**Rattus norvegicus Crp2, Cystatin-related protein 2**

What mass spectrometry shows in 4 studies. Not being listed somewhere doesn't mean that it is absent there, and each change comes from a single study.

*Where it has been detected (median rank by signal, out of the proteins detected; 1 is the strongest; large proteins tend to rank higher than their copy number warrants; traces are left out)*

* prostate	rank 22 of 3900 (1 study)
* urine	rank 300 of 1900 (1 study)
* saliva	rank 150 of 360 (1 study)

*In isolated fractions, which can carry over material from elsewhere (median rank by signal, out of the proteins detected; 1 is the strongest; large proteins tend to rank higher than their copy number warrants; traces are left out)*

* urine, extracellular vesicles	rank 100 of 410 (1 study)